PE 37:4

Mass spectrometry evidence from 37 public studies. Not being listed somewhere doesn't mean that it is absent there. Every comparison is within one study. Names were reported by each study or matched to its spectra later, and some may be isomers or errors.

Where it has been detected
- blood plasma (Homo sapiens)  6 studies
- liver (Mus musculus)  4 studies
- retina (Mus musculus)  3 studies
- sciatic nerve (Mus musculus)  3 studies
- blood serum (Homo sapiens)  2 studies
- Huh-7 Lok cells (Homo sapiens)  2 studies
- kidney (Mus musculus)  2 studies
- blood plasma (Mus musculus)  2 studies
- skeletal muscle (Mus musculus)  2 studies
- cerebral cortex (Mus musculus)  2 studies
- eggs (Aedes albopictus)  1 study
- white adipose tissue (Homo sapiens)  1 study
- Huh7 cells (Homo sapiens)  1 study
- vitreous humor (Homo sapiens)  1 study
- GSC 8-11 cells (Homo sapiens)  1 study
- pancreatic cyst fluid (Homo sapiens)  1 study
- skeletal muscle (Homo sapiens)  1 study
- muscle (Homo sapiens)  1 study
- prostate (Homo sapiens)  1 study
- umbilical cord blood plasma (Homo sapiens)  1 study
- cord blood plasma (Homo sapiens)  1 study
- frontal cortex (Homo sapiens)  1 study
- brown adipose tissue (Mus musculus)  1 study
- small intestine (Mus musculus)  1 study
- white adipose tissue (Mus musculus)  1 study
- dorsal root ganglion (Mus musculus)  1 study
- epididymal adipose tissue (Mus musculus)  1 study
- lung (Mus musculus)  1 study
- mPDAC1 cells (Mus musculus)  1 study
- pancreatic cancer cells (Mus musculus)  1 study
- CD4+ T cells (Mus musculus)  1 study
- blood plasma (Rattus norvegicus)  1 study
- supraspinatus muscle (Rattus norvegicus)  1 study
- distal colon (Rattus norvegicus)  1 study
- colon (Rattus norvegicus)  1 study
- intestinal neoplasm (Rattus norvegicus)  1 study

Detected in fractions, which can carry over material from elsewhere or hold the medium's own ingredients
- skeletal muscle, mitochondria (Homo sapiens)  1 study
- frontal cortex, extracellular vesicles (Homo sapiens)  1 study
- gastrocnemius muscle, mitochondria (Rattus norvegicus)  1 study

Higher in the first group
- db/db diabetic vs db/m control — blood plasma of mice — 2.5-fold (n=5)
- high-fat diet vs control diet, at 16 weeks — blood plasma of male C57BL/6 mice — 3.4-fold (n=10)
- Th17 conditions vs no added cytokines, wild type — in vitro differentiated CD4+ T cells from wild-type C57BL/6 mice — 2.2-fold (n=3)
- lipid-depleted vs lipid-replete serum, in RPMI — KrasG12D; Trp53-null mouse pancreatic ductal adenocarcinoma cells (mPDAC1) cultured in RPMI-1640 — 1.8-fold (n=3)

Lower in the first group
- Fads2 knockout vs wild type — brown adipose tissue of 8-10 week old male C57BL/6J mice — 2.3-fold (n=3)
- Fads2 knockout vs wild type — liver of 8-10 week old male C57BL/6J mice — 3.6-fold (n=3)
- alpha-eleostearic acid (50 uM, 24 h) vs vehicle, in RPMI — mouse pancreatic ductal adenocarcinoma mPDAC1 cells cultured in RPMI — 1.9-fold (n=3)
- aged (112 weeks) vs young (8 weeks) — femoral muscle of male C57BL/6J mice — 2-fold (n=5)
- Fads2 knockout vs wild type — small intestine of 8-10 week old male C57BL/6J mice — 4.7-fold (n=3)
- 60 days after rotator cuff tear vs before tear — left supraspinatus muscle of rats — 1.7-fold (n=5)